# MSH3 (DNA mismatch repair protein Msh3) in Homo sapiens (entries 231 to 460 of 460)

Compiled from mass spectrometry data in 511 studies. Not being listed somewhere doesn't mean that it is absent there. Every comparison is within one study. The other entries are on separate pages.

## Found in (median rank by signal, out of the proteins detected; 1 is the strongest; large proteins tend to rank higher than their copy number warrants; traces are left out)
  Ewing sarcoma xenograft tumors (Homo sapiens with Mus musculus)	no. 3200 of 5600 (1 study)
  MFM223 and MDA-MB-231 cells	no. 3500 of 6900 (1 study)
  EOL-1 cells	no. 3300 of 5900 (1 study)
  fibroblasts	no. 3600 of 7300 (3 studies, 2600 to 4000)
  SUM159PT cells	no. 3300 of 6000 (4 studies, 2600 to 3400)
  SKOV3-IP1 cells	no. 3400 of 6300 (1 study)
  HLE-B3 cells	no. 2900 of 4600 (1 study)
  OECM-1 cells	no. 3500 of 6700 (1 study)
  neuroblastoma cells	no. 2700 of 3800 (1 study)
  Kasumi-1 cells	no. 3300 of 5900 (1 study)
  liver metastasis	no. 3600 of 7000 (1 study)
  urothelial cells (Homo sapiens with BK polyomavirus)	no. 3700 of 7500 (1 study)
  fibroblasts (Homo sapiens with Human betaherpesvirus 5)	no. 3600 of 6900 (1 study)
  peripheral blood mononuclear cells	no. 3300 of 5900 (3 studies, 3000 to 4400)
  Calu-3 cells (Homo sapiens with Severe acute respiratory syndrome coronavirus 2)	no. 3700 of 7400 (3 studies, 3000 to 5200)
  endothelial colony forming cells	no. 3900 of 8300 (1 study)
  HEL92.1.7 cells	no. 3300 of 5800 (1 study)
  articular chondrocytes	no. 3700 of 7200 (1 study)
  OPM-2 cells	no. 3900 of 8100 (1 study)
  dermal lymphatic endothelial cells	no. 3000 of 4600 (1 study)
  HepG2 cells	no. 3800 of 7700 (13 studies, middle half 3100 to 4000)
  Mono-Mac-6 cells	no. 3400 of 6000 (1 study)
  SCaBER cells	no. 3200 of 5400 (1 study)
  pancreas	no. 3500 of 6200 (1 study)
  NCI-H660 cells	no. 4300 of 9500 (1 study)
  stem cell-derived cerebral organoids	no. 3300 of 5600 (1 study)
  LX-2 cells	no. 3800 of 7300 (2 studies, 3600 to 3900)
  brain endothelial cells	no. 4100 of 8500 (1 study)
  HEK293A cells	no. 2900 of 4400 (1 study)
  iPSC-derived cardiomyocyte differentiation culture	no. 2900 of 4400 (1 study)
  Caco-2 cells	no. 3800 of 7400 (1 study)
  lung	no. 4400 of 9800 (2 studies, 3900 to 4900)
  cerebral organoids	no. 3800 of 7200 (4 studies, 1800 to 4300)
  Huh7 cells	no. 4000 of 7900 (6 studies, 2800 to 5800)
  U-87 MG cells	no. 4000 of 7900 (2 studies, 3900 to 4100)
  CD4+ T cells	no. 4000 of 7700 (2 studies, 2900 to 5100)
  pleura	no. 3400 of 5500 (1 study)
  WM239A cells	no. 3800 of 7200 (1 study)
  T cells	no. 3300 of 5400 (1 study)
  MCF10A cells	no. 3900 of 7300 (4 studies, 2100 to 4300)
  bladder cancer cell lines	no. 3200 of 4900 (1 study)
  LP-1 cells	no. 4100 of 8100 (1 study)
  kidney endothelial cells	no. 4200 of 8500 (1 study)
  AML cells	no. 3400 of 5400 (2 studies, 3100 to 3600)
  MM6 cells	no. 3500 of 5900 (1 study)
  KMS-34 cells	no. 3200 of 4700 (1 study)
  A2780 cells	no. 4000 of 7600 (2 studies, 3500 to 4600)
  iPSC-derived microglia	no. 3800 of 6700 (2 studies, 3300 to 4300)
  PC-3 cells	no. 4000 of 7500 (5 studies, 3000 to 5300)
  22Rv1 cells	no. 3300 of 5100 (2 studies, 3200 to 3500)
  glioblastoma cells	no. 4300 of 8700 (2 studies, 1700 to 7000)
  Mast97 cells	no. 4400 of 8700 (1 study)
  143B cells	no. 3100 of 4500 (1 study)
  skin fibroblasts	no. 3800 of 6500 (2 studies, 2800 to 4800)
  MV4-11 cells	no. 3800 of 6700 (5 studies, 1600 to 4300)
  metastatic pancreatic ductal adenocarcinoma tumor	no. 3900 of 7000 (1 study)
  iPSC-derived astrocytes (Homo sapiens with JC polyomavirus)	no. 4100 of 7600 (1 study)
  OCI-AML5 cells	no. 3600 of 5900 (1 study)
  HUVEC	no. 4500 of 8900 (2 studies, 3800 to 5100)
  dermal microvascular endothelial cells	no. 3900 of 6700 (2 studies, 3200 to 4500)
  NT2-D1 cells	no. 3400 of 5000 (1 study)
  HCCLM3 cells	no. 3600 of 5800 (1 study)
  lung adenocarcinoma cells	no. 4000 of 7100 (2 studies, 2500 to 5500)
  peripheral blood AML blasts	no. 3600 of 5500 (1 study)
  NIH:OVCAR-3 cells	no. 3400 of 4900 (1 study)
  placenta barrier model	no. 4000 of 7000 (1 study)
  OVSAHO cells	no. 3400 of 5000 (1 study)
  A375R cells	no. 3600 of 5600 (1 study)
  IMR-90 cells	no. 4200 of 7500 (1 study)
  NCI-H2030 cells	no. 3800 of 6200 (1 study)
  white matter	no. 4000 of 6900 (1 study)
  CD4+CCR6+ T cells	no. 3400 of 5000 (1 study)
  CD4+ CAR-T cells	no. 3500 of 5100 (1 study)
  lentoid bodies	no. 4600 of 8700 (1 study)
  H441 cells	no. 4300 of 7700 (2 studies, 4200 to 4500)
  telencephalic organoids	no. 3800 of 5900 (1 study)
  HFFF-TERT fibroblasts (Homo sapiens with Human betaherpesvirus 5)	no. 3900 of 6200 (1 study)
  pericytes	no. 4000 of 6500 (1 study)
  pluripotent stem cells	no. 3800 of 5600 (1 study)
  Huh7 cells (Homo sapiens with MERS coronavirus)	no. 4200 of 6900 (1 study)
  N/TERT-1 keratinocytes	no. 4200 of 6900 (1 study)
  naive T cells	no. 3700 of 5400 (1 study)
  AMO-1 cells	no. 3700 of 5300 (1 study)
  U2OS cells	no. 4400 of 7500 (8 studies, middle half 3400 to 4600)
  cervical squamous cell carcinoma cells	no. 4000 of 6300 (1 study)
  low-grade serous ovarian carcinoma cell lines	no. 3800 of 5500 (1 study)
  synovial membrane	no. 4200 of 7000 (1 study)
  U1 cells (Homo sapiens with Human immunodeficiency virus 1)	no. 4100 of 6400 (1 study)
  Panc 10.05 cells	no. 3800 of 5500 (1 study)
  SD-1 cells	no. 3800 of 5700 (1 study)
  Calu-3 cells	no. 4400 of 7400 (2 studies, 3700 to 5100)
  cardiac endothelial cells	no. 4700 of 8400 (1 study)
  pancreatic neuroendocrine neoplasm	no. 4300 of 7000 (1 study)
  SaOS-2 cells	no. 4300 of 7000 (1 study)
  prefrontal cortex	no. 4800 of 8500 (1 study)
  pancreatic islets	no. 4300 of 6900 (1 study)
  ovarian tumor	no. 4400 of 7300 (3 studies, 3800 to 5700)
  A549-ACE2 cells (Homo sapiens with Severe acute respiratory syndrome-related coronavirus)	no. 3900 of 5700 (1 study)
  gastric cancer cell lines	no. 4500 of 7500 (1 study)
  DKFZ-BT40 cells	no. 3900 of 5600 (1 study)
  lung endothelial cells	no. 4800 of 8500 (1 study)
  liver endothelial cells	no. 4800 of 8400 (1 study)
  pericytes (Homo sapiens with Human immunodeficiency virus 1 with Severe acute respiratory syndrome coronavirus 2)	no. 4300 of 6500 (1 study)
  NALM-6 cells	no. 4800 of 8100 (1 study)
  BE(2)-C cells	no. 4600 of 7400 (1 study)
  pericytes (Homo sapiens with Severe acute respiratory syndrome coronavirus 2)	no. 4300 of 6500 (1 study)
  NB4 cells	no. 4100 of 6000 (1 study)
  Huh7 cells (Homo sapiens with SARS coronavirus)	no. 4300 of 6500 (1 study)
  blood outgrowth endothelial cells	no. 4900 of 8300 (1 study)
  organotypic epidermis	no. 4500 of 6700 (1 study)
  KM12C cells	no. 4500 of 6800 (1 study)
  BLM cells	no. 4900 of 7700 (1 study)
  iPSC-derived macrophages	no. 5400 of 9100 (1 study)
  fibroblasts (Homo sapiens with human cytomegalovirus)	no. 4600 of 6600 (1 study)
  SK-MEL-147 cells	no. 5000 of 8000 (1 study)
  RKO cells	no. 4800 of 7000 (1 study)
  breast tumor	no. 4700 of 6700 (1 study)
  iPSC-derived retinal pigment epithelium	no. 5000 of 7600 (1 study)
  A431 cells	no. 5100 of 8000 (2 studies, 4700 to 5500)
  NCI-H1975 cells	no. 5300 of 7900 (1 study)
  colorectal tumor	no. 6000 of 10000 (1 study)
  iPSC-derived dopaminergic neurons	no. 6000 of 8800 (1 study)

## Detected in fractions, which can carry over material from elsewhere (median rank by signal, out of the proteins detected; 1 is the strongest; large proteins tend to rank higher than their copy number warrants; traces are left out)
  KBM-7 cells, chromatin	no. 490 of 3200 (1 study)
  fibroblasts, nucleus	no. 890 of 6600 (1 study)
  fibroblasts, nucleus (Homo sapiens with Murine respirovirus)	no. 930 of 6600 (1 study)
  Huh7 cells, nucleus	no. 840 of 4200 (1 study)
  HEK293 cells, chromatin	no. 920 of 4500 (1 study)
  HEK293 cells, Sarkosyl-soluble fraction	no. 920 of 3300 (1 study)
  HEK293 cells, nucleoplasm	no. 1000 of 4000 (1 study)
  K562 cells, NP-40-soluble fraction	no. 1500 of 5400 (1 study)
  naive pluripotent stem cells, chromatin	no. 1600 of 5600 (1 study)
  glioblastoma cells, mitochondria-associated membranes	no. 1800 of 7500 (1 study)

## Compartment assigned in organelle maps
  nucleus	NCI-H1568 cells, NCI-H1975 cells, NCI-H2009 cells, NCI-H727 cells, U2OS cells, HEK293 cells, iNeurons
  chromatin	U2OS cells, THP-1 cells
  nucleosol	HCC827 cells, MCF7 cells, NCI-H322 cells

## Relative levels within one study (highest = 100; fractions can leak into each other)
  pleura cancer cell lines 100, thyroid cancer cells 84, central nervous system cancer cell lines 75, large intestine cancer cell lines 74, down to autonomic ganglia cancer cell lines 41
  induced pluripotent stem cells 100, HT-29 cells 95, RKO cells 37
  KG-1a cells 100, OCI-AML3 cells 92, RS4;11 cells 91, SIG-M5 cells 84, down to SET-2 cells 21
  HEK293T cells 100, SK-N-AS cells 58, CAL-33 cells 40, Jurkat cells 9
  HEK293T cells 100, RPE1 cells 58, U2OS cells 47, HCT116 cells 11
  HLE cells 100, HLF cells 90, SNU-182 cells 84, SNU-387 cells 77, down to Huh7 cells 37
  HPAC cells 100, MIA PaCa-2 cells 80, AsPC-1 cells 58, PANC-1 cells 55, down to SW1990 cells 11
  HEK293 cells 100, K562 cells 28, GAMG cells 27, MCF7 cells 25, down to Jurkat cells 1
  fractions of neural stem cells: nucleus 100, whole 37, cytosol 29

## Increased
  neoplastic parenchyma vs histologically healthy acinar parenchyma — microdissected parenchymal regions of pancreas from pancreatic ductal adenocarcinoma patients — 6.2x (n=9)
  heat shock vs control — crude chromatin fraction of human HEK293 cells — 1.8x (n=3)
  25 µM mitragynine (24 h) vs DMSO vehicle — human HT-29 colorectal adenocarcinoma cells — 1.7x (n=5)
  50 µM mitragynine (24 h) vs DMSO vehicle — human HT-29 colorectal adenocarcinoma cells — 1.7x (n=5)
  ulcer edge vs paired non-involved tissue — ileal biopsies from patients with Crohn's disease — 1.8x (n=8)
  iPSC 201B7 vs parental dermal fibroblasts — human induced pluripotent stem cells 201B7 vs human dermal fibroblasts HDF1388 in culture — 8.5x (n=3)
  chronic BRAF-inhibitor resistant vs parental, both DMSO-treated — human K029A melanoma cells — 1.4x (n=3)
  hepatocellular carcinoma tumor vs adjacent non-tumor tissue — liver tissue from patients with hepatocellular carcinoma — 2.9x (n=124)
  long-term estrogen deprivation vs parental regular medium — human MCF7 breast cancer cells — 1.5x (n=3)
  retinoic acid in 3% FBS for 6 days vs undifferentiated — human SH-SY5Y neuroblastoma cells — 2.2x (n=3)
  SW620 vs SW480 cells — human SW620 colorectal adenocarcinoma cells vs human SW480 colorectal adenocarcinoma cells — 1.6x (n=3)
  MVA infection (12 h) vs mock-infected (12 h) — PMA-differentiated human THP-1 macrophages — 1.3x (n=2)
  H2O2 (20 min) vs untreated — chromatin fraction of human U2OS cells — 1.6x (n=4)
  H2O2 (60 min) vs untreated — chromatin fraction of human U2OS cells — 2.3x (n=4)

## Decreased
  6 Gy irradiation (48 h) vs untreated, in PBRM1 knockout cells — human 1BR3-hTERT immortalized fibroblasts — 1.5x (n=2)
  22Rv1 prostate cancer cells vs benign RWPE-1 cells, both in MEM — human 22Rv1 prostate cancer cells vs human RWPE-1 benign prostate epithelial cells — quantified only in RWPE-1 MEM (n=3)
  dBET6-resistant vs parental — human A1847 ovarian cancer cells — 1.8x (n=4)
  cortical organoids (IDMA medium) vs undifferentiated iPSCs — 10-week cortical organoids differentiated from human induced pluripotent stem cells vs human induced pluripotent stem cells (UCLiOO017-A-1 line) — 6.9x (n=3)
  cortical organoids (BrainPhys medium) vs undifferentiated iPSCs — 10-week cortical organoids differentiated from human induced pluripotent stem cells vs human induced pluripotent stem cells (UCLiOO017-A-1 line) — 4.6x (n=3)
  doxycycline-induced EWSR1-ERG knockdown vs untreated — human EW-3 Ewing sarcoma cells with doxycycline-inducible EWSR1-ERG shRNA — 1.7x (n=3)
  gefitinib-resistant HCC827/GR vs parental HCC827 — human HCC827 lung adenocarcinoma cells — 1.6x (n=3)
  cysteine-free medium vs complete medium (24 h) — human HEK293T cells — 1.5x (n=4)
  MG132 vs DMSO in complete medium — human HEK293T cells — 1.8x (n=4)
  MG132 vs DMSO in cysteine-free medium — human HEK293T cells — 1.7x (n=4)
  narciclasine (24 h) vs DMSO — human HMC3 microglial cells — 1.6x (n=3)
  Torin2 (24 h) vs DMSO — human HMC3 microglial cells — 1.6x (n=3)
  replicative senescent vs proliferative, both ATP-supplemented — NP-40-soluble fraction of human IMR90 lung fibroblasts — 2.7x (n=4)
  Inflachromene (5 days) vs untreated — proliferative early-passage human IMR90 lung fibroblasts — 2x (n=3)
  induced hepatocytes vs iPSCs, both control — induced hepatocytes differentiated from human iPSCs in culture vs human induced pluripotent stem cells — 2.9x (n=5)
  lesional psoriasis skin vs healthy control skin — laser-microdissected inner epidermis (excluding stratum corneum) of human skin biopsies — 1.5x (n=8)
  iPSC-derived endothelial cells (day 21) vs undifferentiated iPSCs — human iPSC-derived endothelial cells vs human induced pluripotent stem cells — 2.6x (n=3)
  day 17 of differentiation vs day 0 — human induced pluripotent stem cells differentiated into keratinocytes in culture — 1.7x (n=5)
  day 10 of neuronal differentiation vs undifferentiated iPSCs — human KOLF2.1J iPSCs differentiated into neurons in culture — 1.7x (n=5)
  day 14 of neuronal differentiation vs undifferentiated iPSCs — human KOLF2.1J iPSCs differentiated into neurons in culture — 2x (n=5)
  day 21 of neuronal differentiation vs undifferentiated iPSCs — human KOLF2.1J iPSCs differentiated into neurons in culture — 2x (n=5)
  day 28 of neuronal differentiation vs undifferentiated iPSCs — human KOLF2.1J iPSCs differentiated into neurons in culture — 2.4x (n=5)
  day 5 vs day 0 of doxycycline-induced NGN3 differentiation — human NGN3-inducible iPSC-derived neurons (NGN3m line) differentiated in culture — 1.8x (n=3)
  day 5 vs day 3 of doxycycline-induced NGN3 differentiation — human NGN3-inducible iPSC-derived neurons (NGN3m line) differentiated in culture — 1.6x (n=3)
  day 7 of differentiation vs day 0 iPSCs — human Ff-I01 iPSCs differentiated into hepatocyte-like cells in 2D culture — 1.5x (n=3)
  day 13 of differentiation vs day 0 iPSCs — human Ff-I01 iPSCs differentiated into hepatocyte-like cells in 2D culture — 2x (n=3)
  day 17 of differentiation vs day 0 iPSCs — human Ff-I01 iPSCs differentiated into hepatocyte-like cells in 2D culture — 5x (n=2)
  day 21 of differentiation vs day 0 iPSCs — human Ff-I01 iPSCs differentiated into hepatocyte-like cells in 2D culture — 3.5x (n=3)
  apical-out suspension culture vs Matrigel culture, both in differentiation medium for 6 days — human jejunal enteroids derived from adult stem cells — 2.2x (n=4)
  LNCaP prostate cancer cells vs benign RWPE-1 cells, both in MEM — human LNCaP prostate cancer cells vs human RWPE-1 benign prostate epithelial cells — quantified only in RWPE-1 MEM (n=3)
  palbociclib (7 days) vs DMSO, in serum-containing medium — human MDA-MB-231 breast cancer cells — 1.4x (n=2)
  palbociclib (7 days) vs DMSO, serum-free medium for the last 24 h — human MDA-MB-231 breast cancer cells — 1.3x (n=3)
  PC3 prostate cancer cells vs benign RWPE-1 cells, both in MEM — human PC3 prostate cancer cells vs human RWPE-1 benign prostate epithelial cells — 2.2x (n=3)
  day 18 vs day 0 of neuronal induction, 2D culture — human ReNcell neural stem cells differentiated into neurons — 1.4x (n=2)
  CTCF degradation by IAA (48 h) vs untreated — human SEM B-cell acute lymphoblastic leukemia cells carrying an auxin-inducible degron on CTCF — 1.3x (n=3)
  FT671 vs DMSO, undifferentiated — human SH-SY5Y neuroblastoma cells — 1.5x (n=3)
  aging vs control — human WI-38 fibroblast cells — 2.3x

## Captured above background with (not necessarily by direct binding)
  BirA*-TLK2 pull-down vs BirA* alone — streptavidin pull-downs of biotinylated proteins from human AD-293 cells transiently expressing BirA* fusions, grown with biotin — 2.6x (n=9)
  APEX2-ILK induced vs not induced — streptavidin pull-downs of BN2-labeled proteins from human cells with doxycycline-inducible APEX2-ILK — 3.6x (n=3)
  IQGAP3 promoter region 1 DNA pull-down vs control pull-down — biotinylated DNA pull-downs from nuclear extracts of human glioblastoma stem cells — 8.1x (n=2)
  IQGAP3 promoter region 2 DNA pull-down vs control pull-down — biotinylated DNA pull-downs from nuclear extracts of human glioblastoma stem cells — 7.5x (n=2)
  ZCCHC4-GFP pull-down vs GFP alone — anti-GFP pull-downs from human HEK293 cells expressing ZCCHC4-GFP vs anti-GFP pull-downs from human HEK293 cells expressing GFP — quantified only in ZCCHC4-GFP (n=6)
  GFP-METTL9 pull-down vs GFP alone — GFP-Trap pull-downs from human HEK-293 T-REx Flp-In cells — 5.6x (n=3)
  eGFP-FAN1 pull-down vs parental cells without GFP-FAN1 — GFP-Trap pull-downs from nuclear-enriched extracts of human HEK293 Flp-In T-REx cells — quantified only in eGFP-FAN1 bait (n=4)
  ZBTB7A-GFP pull-down vs GFP alone — anti-GFP chromatin pull-downs from human HEK293T cells with doxycycline-induced GFP-tagged protein — quantified only in ZBTB7A-GFP (n=2)
  MAFG miniTurbo pull-down (DMSO) vs NLS-miniTurbo control — streptavidin pull-downs of biotinylated proteins from human HEK293T cells expressing miniTurbo fusions — 13x (n=2)
  APEX2-lamin A fusion vs free APEX2 — streptavidin pull-downs of biotinylated proteins from live human HEK293T cells expressing APEX2 constructs — 2.3x (n=4)
  double-stranded DNA oligomer 033 pull-down vs beads only — lysates of interferon-treated, differentiated HBV-replicating HepG2H1.3 cells, pulled down with streptavidin beads — quantified only in dsDNA 033 (n=4)
  MSH2 bait pull-down vs no-bait control, both etoposide-treated — anti-FLAG pull-downs from human MCF7 cells — quantified only in MSH2 (n=3)
  IRF9-TurboID vs TurboID-GFP, both with IFN-α2 for 20 min — streptavidin pull-downs of biotinylated proteins from human MRC-5/hTERT lung fibroblasts expressing TurboID fusions — quantified only in IRF9 20 min (n=3)
  TurboID-TAp53β pull-down vs TurboID alone — streptavidin pull-downs from human U2OS Flp-In T-REx cells expressing TurboID fusions, induced with tetracycline for 24 h — 4.2x (n=3)
  TurboID-Δ133p53α pull-down vs TurboID alone — streptavidin pull-downs from human U2OS Flp-In T-REx cells expressing TurboID fusions, induced with tetracycline for 24 h — 2.6x (n=3)
  TurboID-Δ40p53α pull-down vs TurboID alone — streptavidin pull-downs from human U2OS Flp-In T-REx cells expressing TurboID fusions, induced with tetracycline for 24 h — 3.8x (n=3)

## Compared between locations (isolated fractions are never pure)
  blood outgrowth endothelial cells vs umbilical vein endothelial cells, both untreated — Homo sapiens — 1.7x lower (n=3)
  nucleus vs cytosol, resting cells — Homo sapiens CD4+ T cells — 2.5x higher (n=3)
  fibroblasts vs iPSCs — Homo sapiens — 1.4x lower (n=3)
  foreskin fibroblasts vs HS980 embryonic stem cells — Homo sapiens — 1.4x lower (n=3)
  HCT116 vs HCT15 cells, both with BSA vehicle — Homo sapiens — quantified only in HCT15 BSA (n=6)
  nuclear fraction vs cytoplasmic fraction — Homo sapiens HEK293F cells — 2.4x higher (n=4)
  microsomes vs cell lysate — human HEK293T cells expressing cleavable epitope-tagged REEP5 — 1.5x lower (n=3)
  HLE cells vs PH5CH hepatocytes — Homo sapiens — 1.6x higher (n=3)
  HUVECs vs iPSCs — Homo sapiens — 3.4x lower (n=3)
  nucleus vs whole cell input — human neural stem cells — 2.5x higher (n=4)
  nucleus vs cytosol — human neural stem cells — 3.3x higher (n=4)
  RKO cells vs iPSCs — Homo sapiens — 2.7x lower (n=3)
  skull vs pelvis — Homo sapiens — 1.9x lower (n=15)

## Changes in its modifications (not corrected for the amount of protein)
  S33 phosphorylation (P20585): cisplatin for 24 h vs untreated, V5 control cells — human OVCAR5 ovarian cancer cells — quantified only in V5 untreated (n=4)
  S33 phosphorylation (P20585): cisplatin for 24 h vs untreated, V5-CT45 cells — human OVCAR5 ovarian cancer cells — quantified only in CT45 untreated (n=4)
  S33 phosphorylation (P20585): DYRK1B-SFB overexpression (doxycycline, 36 h) vs DYRK1B control line — human RPE1 epithelial cells — 2x higher (n=2)
  S33 phosphorylation (P20585): DYRK1A(WT)-SFB overexpression vs parental — human RPE-1 retinal pigment epithelial cells — 2x lower (n=4)
  S33 phosphorylation (P20585): kinase-dead DYRK1A(K188R)-SFB vs wild-type DYRK1A-SFB overexpression — human RPE-1 retinal pigment epithelial cells — 1.9x higher (n=4)
  S8 phosphorylation (P20585): 10% serum (10 min) vs untreated — human DLD-1 cells — 20x higher (n=4)